Streptococcus pneumoniae SP_0191, SP-0191-like C-terminal domain-containing protein

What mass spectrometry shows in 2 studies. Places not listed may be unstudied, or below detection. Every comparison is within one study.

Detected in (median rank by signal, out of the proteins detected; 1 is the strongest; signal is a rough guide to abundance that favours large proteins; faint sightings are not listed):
- cultured cells | no. 650 of 1100 (2 studies, 570 to 740)

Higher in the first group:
- in vivo-mimicking metal medium (IVM-CDM) vs standard CDM, in Streptococcus pneumoniae strain BHN100 cultured to exponential phase: 1.6-fold (n=3)
- in vivo-mimicking metal medium (IVM-CDM) vs standard CDM, in Streptococcus pneumoniae strain BHN418 cultured to exponential phase: 1.5-fold (n=3)